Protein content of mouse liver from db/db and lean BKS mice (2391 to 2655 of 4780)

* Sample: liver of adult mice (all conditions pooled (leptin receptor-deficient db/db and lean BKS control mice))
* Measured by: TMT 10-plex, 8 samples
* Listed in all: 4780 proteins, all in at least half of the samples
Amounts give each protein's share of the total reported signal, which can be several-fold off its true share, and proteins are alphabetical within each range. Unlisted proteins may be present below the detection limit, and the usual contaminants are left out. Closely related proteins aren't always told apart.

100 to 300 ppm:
Abcb6 (ATP-binding cassette sub-family B member 6); Acot3 (Acyl-coenzyme A thioesterase 3); Ago2 (Protein argonaute-2); Ahsa1 (Activator of 90 kDa heat shock protein ATPase homolog 1); Ahsa2 (Activator of 90 kDa heat shock protein ATPase homolog 2); Ascc1 (Activating signal cointegrator 1 complex subunit 1); Capns1/Capns2 (Calpain small subunit 1); Capza1 (F-actin-capping protein subunit alpha-1); Cemip2 (Cell surface hyaluronidase); Cisd3 (CDGSH iron-sulfur domain-containing protein 3, mitochondrial); Cyp4b1 (Cytochrome P450 4B1); Dcakd (Dephospho-CoA kinase domain-containing protein); Dhrs7 (Dehydrogenase/reductase SDR family member 7); Dtnb (Dystrobrevin beta); Dync1li1 (Cytoplasmic dynein 1 light intermediate chain 1); Ecm1 (Extracellular matrix protein 1); Eif2ak2 (Interferon-induced, double-stranded RNA-activated protein kinase); Eif2b1 (Translation initiation factor eIF2B subunit alpha); Eif3k (Eukaryotic translation initiation factor 3 subunit K); Eif4a2 (Eukaryotic initiation factor 4A-II); Eml4 (Echinoderm microtubule-associated protein-like 4); Erlec1 (Endoplasmic reticulum lectin 1); Fam136a (Protein FAM136A); Fis1 (Mitochondrial fission 1 protein); Foxred1 (FAD-dependent oxidoreductase domain-containing protein 1); Fxn (Frataxin, mitochondrial); Gatb (Glutamyl-tRNA(Gln) amidotransferase subunit B, mitochondrial); Gbp2 (Guanylate-binding protein 2); Gdap2 (Ganglioside-induced differentiation-associated protein 2).
Gga1 (ADP-ribosylation factor-binding protein GGA1); Gnaq (Guanine nucleotide-binding protein G(q) subunit alpha); Golim4 (Golgi integral membrane protein 4); Gsk3b (Glycogen synthase kinase-3 beta); Hdgfl2 (Hepatoma-derived growth factor-related protein 2); Heatr3 (HEAT repeat-containing protein 3); Hexa (Beta-hexosaminidase subunit alpha); Hspa14 (Heat shock 70 kDa protein 14); Hspbp1 (Hsp70-binding protein 1); Ilf2 (Interleukin enhancer-binding factor 2); Irf3 (Interferon regulatory factor 3); Itpa (Inosine triphosphate pyrophosphatase); Jak1 (Tyrosine-protein kinase JAK1); Lancl1 (Glutathione S-transferase LANCL1); Larp7 (La-related protein 7); Lclat1 (Lysocardiolipin acyltransferase 1); Letmd1 (LETM1 domain-containing protein 1); Lhpp (Phospholysine phosphohistidine inorganic pyrophosphate phosphatase); Lpin1 (Phosphatidate phosphatase LPIN1); Macroh2a2 (Core histone macro-H2A.2); Mbl2 (Mannose-binding protein C); Mindy1 (Ubiquitin carboxyl-terminal hydrolase MINDY-1); Mpi (Mannose-6-phosphate isomerase); Mrpl32 (Large ribosomal subunit protein bL32m); Mta1 (Metastasis-associated protein MTA1); Nasp (Nuclear autoantigenic sperm protein); Nmnat1 (Nicotinamide/nicotinic acid mononucleotide adenylyltransferase 1); Nt5c (5'(3')-deoxyribonucleotidase, cytosolic type); Nudt16 (U8 snoRNA-decapping enzyme).
Nup160 (Nuclear pore complex protein Nup160); Nup37 (Nucleoporin Nup37); Oxr1 (Oxidation resistance protein 1); Pcmtd1 (Protein-L-isoaspartate O-methyltransferase domain-containing protein 1); Pecam1 (Platelet endothelial cell adhesion molecule); Pggt1b (Geranylgeranyl transferase type-1 subunit beta); Phf5a (PHD finger-like domain-containing protein 5A); Polr2b (DNA-directed RNA polymerase II subunit RPB2); Ppp1r7 (Protein phosphatase 1 regulatory subunit 7); Psmd5 (26S proteasome non-ATPase regulatory subunit 5); Ptges3 (Prostaglandin E synthase 3); Ptk2b (Protein-tyrosine kinase 2-beta); Rab8a (Ras-related protein Rab-8A); Rad50 (DNA repair protein RAD50); Rbm12 (RNA-binding protein 12); Rdh10 (Retinol dehydrogenase 10); Scamp1 (Secretory carrier-associated membrane protein 1); Sh3bgrl2 (SH3 domain-binding glutamic acid-rich-like protein 2); Slc25a24 (Mitochondrial adenyl nucleotide antiporter SLC25A24); Slc27a4 (Long-chain fatty acid transport protein 4); Slc4a4 (Electrogenic sodium bicarbonate cotransporter 1); Sltm (SAFB-like transcription modulator); Snrpd3 (Small nuclear ribonucleoprotein Sm D3); Spart (Spartin); Sra1 (Steroid receptor RNA activator 1); Srp9 (Signal recognition particle 9 kDa protein); Tbc1d5 (TBC1 domain family member 5); Tex2 (Testis-expressed protein 2); Tmtc3 (Protein O-mannosyl-transferase TMTC3).
Tubb6 (Tubulin beta-6 chain); Uba2 (SUMO-activating enzyme subunit 2); Uba3 (NEDD8-activating enzyme E1 catalytic subunit); Ube2g2 (Ubiquitin-conjugating enzyme E2 G2); Ube2h (Ubiquitin-conjugating enzyme E2 H); Ubr2 (E3 ubiquitin-protein ligase UBR2); Ugt3a1 (UDP-glucuronosyltransferase 3A1); Vasp (Vasodilator-stimulated phosphoprotein); Ythdf3 (YTH domain-containing family protein 3); Zbtb8os (Protein archease).

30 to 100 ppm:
Ablim3 (Actin-binding LIM protein 3); Acmsd (2-amino-3-carboxymuconate-6-semialdehyde decarboxylase); Acot8 (Acyl-coenzyme A thioesterase 8); Ado (2-aminoethanethiol dioxygenase); Adpgk (ADP-dependent glucokinase); Adprs (ADP-ribosylhydrolase ARH3); Afg2a (ATPase family gene 2 protein homolog A); Aifm2 (Ferroptosis suppressor protein 1); Akap13 (A-kinase anchor protein 13); Alg2 (Alpha-1,3/1,6-mannosyltransferase ALG2); Amdhd2 (N-acetylglucosamine-6-phosphate deacetylase); Amfr (E3 ubiquitin-protein ligase AMFR); Ap3m1 (AP-3 complex subunit mu-1); Arpc5 (Actin-related protein 2/3 complex subunit 5); Asrgl1 (Isoaspartyl peptidase/L-asparaginase); Atp5f1d (ATP synthase F(1) complex subunit delta, mitochondrial).
Atxn2 (Ataxin-2); Bcas3 (BCAS3 microtubule associated cell migration factor); Bclaf1 (Bcl-2-associated transcription factor 1); Bola1 (BolA-like protein 1); Brap (BRCA1-associated protein); Brcc3 (Lys-63-specific deubiquitinase BRCC36); C1galt1c1 (C1GALT1-specific chaperone 1); C8g (Complement component C8 gamma chain); Casp3 (Caspase-3); Cav1 (Caveolin-1); Ceacam1 (Cell adhesion molecule CEACAM1); Chac2 (Putative glutathione-specific gamma-glutamylcyclotransferase 2); Ciao3 (Cytosolic iron-sulfur assembly component 3); Cog1 (Conserved oligomeric Golgi complex subunit 1); Cog4 (Conserved oligomeric Golgi complex subunit 4); Col1a2 (Collagen alpha-2(I) chain).
Cope (Coatomer subunit epsilon); Coq7 (NADPH-dependent 3-demethoxyubiquinone 3-hydroxylase, mitochondrial); Coq9 (Ubiquinone biosynthesis protein COQ9, mitochondrial); Cpsf6 (Cleavage and polyadenylation specificity factor subunit 6); Ctbp1/Ctbp2 (C-terminal-binding protein 1); Ctps1 (CTP synthase 1); Dbi (Acyl-CoA-binding protein); Dctn4 (Dynactin subunit 4); Ddx18 (ATP-dependent RNA helicase DDX18); Derl2 (Derlin-2); Dnaaf10 (Dynein axonemal assembly factor 10); Dnajb2 (DnaJ homolog subfamily B member 2); Dop1b (Protein DOP1B); Dusp3 (Dual specificity protein phosphatase 3); Edc4 (Enhancer of mRNA-decapping protein 4); Edf1 (Endothelial differentiation-related factor 1).
Eif2d (Eukaryotic translation initiation factor 2D); Erlin1 (Erlin-1); Ero1a (ERO1-like protein alpha); F11r (Junctional adhesion molecule A); Fbxo3 (F-box only protein 3); Fbxw11/Btrc (F-box/WD repeat-containing protein 11); Fhit (Bis(5'-adenosyl)-triphosphatase); Gba1 (Lysosomal acid glucosylceramidase); Ggact (Gamma-glutamylaminecyclotransferase); Ghitm (Growth hormone-inducible transmembrane protein); Gid8 (Glucose-induced degradation protein 8 homolog); Gipc1 (PDZ domain-containing protein GIPC1); Glyr1 (Cytokine-like nuclear factor N-PAC); Gnpat (Dihydroxyacetone phosphate acyltransferase); Gtpbp1 (GTP-binding protein 1); Hdhd3 (Haloacid dehalogenase-like hydrolase domain-containing protein 3).
Hk1 (Hexokinase-1); Hnrnpll (Heterogeneous nuclear ribonucleoprotein L-like); Ifi204 (Interferon-activable protein 204); Ik (Protein Red); Iscu (Iron-sulfur cluster assembly enzyme ISCU); Itch (E3 ubiquitin-protein ligase Itchy); Itga9 (Integrin alpha-9); Kank2 (KN motif and ankyrin repeat domain-containing protein 2); Kpna6 (Importin subunit alpha-7); Larp4 (La-related protein 4); Lrp1b (Low-density lipoprotein receptor-related protein 1B); Lsg1 (Large subunit GTPase 1 homolog); Ltf (Lactotransferrin); M6pr (Cation-dependent mannose-6-phosphate receptor); Mbnl1/Mbnl2 (Muscleblind-like protein 1); Miga2 (Mitoguardin 2).
Mpc2 (Mitochondrial pyruvate carrier 2); Mrpl27 (Large ribosomal subunit protein bL27m); Mrps6 (Small ribosomal subunit protein bS6m); Mrrf (Ribosome-recycling factor, mitochondrial); Mt-Cyb (Cytochrome b); Mtif2 (Translation initiation factor IF-2, mitochondrial); Mul1 (Mitochondrial ubiquitin ligase activator of NFKB 1); Mup20 (Major urinary protein 20); Nap1l1 (Nucleosome assembly protein 1-like 1); Ncbp1 (Nuclear cap-binding protein subunit 1); Ndufaf1 (Complex I intermediate-associated protein 30, mitochondrial); Ndufb4 (NADH dehydrogenase [ubiquinone] 1 beta subcomplex subunit 4); Nfia (Nuclear factor 1 A-type); Nfib (Nuclear factor 1 B-type); Nudt4/Nudt11/Nudt10 (Diphosphoinositol polyphosphate phosphohydrolase 2); Nudt8 (Mitochondrial coenzyme A diphosphatase NUDT8).
Nudt9 (ADP-ribose pyrophosphatase, mitochondrial); Numbl (Numb-like protein); Oxnad1 (Oxidoreductase NAD-binding domain-containing protein 1); Pak1ip1 (p21-activated protein kinase-interacting protein 1); Pcbd2 (Pterin-4-alpha-carbinolamine dehydratase 2); Pdcd2 (Programmed cell death protein 2); Pdcd4 (Programmed cell death protein 4); Pdk1 ([Pyruvate dehydrogenase (acetyl-transferring)] kinase isozyme 1, mitochondrial); Pex16 (Peroxisomal membrane protein PEX16); Pisd (Phosphatidylserine decarboxylase proenzyme, mitochondrial); Pitpnc1 (Cytoplasmic phosphatidylinositol transfer protein 1); Ppcs (Phosphopantothenate--cysteine ligase); Ppfibp1 (Liprin-beta-1); Prelp (Prolargin); Prkab1 (5'-AMP-activated protein kinase subunit beta-1); Prpf3 (U4/U6 small nuclear ribonucleoprotein Prp3).
Prps2 (Ribose-phosphate pyrophosphokinase 2); Prrc2c (Protein PRRC2C); Pum3 (Pumilio homolog 3); Pxmp2 (Peroxisomal membrane protein 2); Pxmp4 (Peroxisomal membrane protein 4); Pxn (Paxillin); Pycr3 (Pyrroline-5-carboxylate reductase 3); Q9CYS6 (Uncharacterized protein C2orf72 homolog); Qki (KH domain-containing RNA-binding protein QKI); Rab24 (Ras-related protein Rab-24); Rab32 (Ras-related protein Rab-32); Raet1d/Raet1b/Raet1a (Retinoic acid early-inducible protein 1-delta); Ralb (Ras-related protein Ral-B); Rbm10 (RNA-binding protein 10); Rbpms (RNA-binding protein with multiple splicing); Rnf14 (E3 ubiquitin-protein ligase RNF14).
Rpl18 (Large ribosomal subunit protein eL18); Rpl29 (Large ribosomal subunit protein eL29); Rpl35 (Large ribosomal subunit protein uL29); Rps15a (Small ribosomal subunit protein uS8); Sap18 (Histone deacetylase complex subunit SAP18); Saraf (Store-operated calcium entry-associated regulatory factor); Sars2 (Serine--tRNA ligase, mitochondrial); Selenot (Thioredoxin reductase-like selenoprotein T); Septin11 (Septin-11); Serhl (Serine hydrolase-like protein); Serpina3m (Serine protease inhibitor A3M); Sh3glb2 (Endophilin-B2); Snx4 (Sorting nexin-4); Snx7 (Sorting nexin-7); Ssu72 (RNA polymerase II subunit A C-terminal domain phosphatase SSU72); Stag2 (Cohesin subunit SA-2).
Strn3 (Striatin-3); Stub1 (E3 ubiquitin-protein ligase CHIP); Stx18 (Syntaxin-18); Stxbp2 (Syntaxin-binding protein 2); Synj2bp (Synaptojanin-2-binding protein); Thyn1 (Thymocyte nuclear protein 1); Tial1 (Nucleolysin TIAR); Timm21 (Mitochondrial import inner membrane translocase subunit Tim21); Tmed2 (Transmembrane emp24 domain-containing protein 2); Tmem38b (Trimeric intracellular cation channel type B); Tnc (Tenascin); Tns3 (Tensin-3); Tomm34 (Mitochondrial import receptor subunit TOM34); Tor1a (Torsin-1A); Tpk1 (Thiamine pyrophosphokinase 1); Tspan31 (Tetraspanin-31).
Txndc17 (Thioredoxin domain-containing protein 17); Ube2i (SUMO-conjugating enzyme UBC9); Ubl4a (Ubiquitin-like protein 4A); Ufm1 (Ubiquitin-fold modifier 1); Vta1 (Vacuolar protein sorting-associated protein VTA1 homolog); Xab2 (Pre-mRNA-splicing factor SYF1); Ywhab (14-3-3 protein beta/alpha); Zzef1 (Zinc finger ZZ-type and EF-hand domain-containing protein 1).